# gpx7, Glutathione peroxidase, Danio rerio

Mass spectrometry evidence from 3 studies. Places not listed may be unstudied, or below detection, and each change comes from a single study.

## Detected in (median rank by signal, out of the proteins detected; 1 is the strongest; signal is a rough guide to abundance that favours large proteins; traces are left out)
PAC2 cells | #1200 of 6400 (1 study)
larval trunk | #1800 of 5700 (1 study)
larva | #3100 of 6000 (1 study)

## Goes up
day 14 (stationary phase) vs day 8 (exponential phase) — zebrafish PAC2 embryonic cell line cultured cells — 1.7× (n=4)
day 28 (late stationary phase) vs day 4 (early exponential phase) — zebrafish PAC2 embryonic cell line cultured cells — 2.5× (n=3)
day 18 (early stationary phase) vs day 7 (mid-exponential phase) — zebrafish PAC2 embryonic cell line cultured cells — 2.6× (n=3)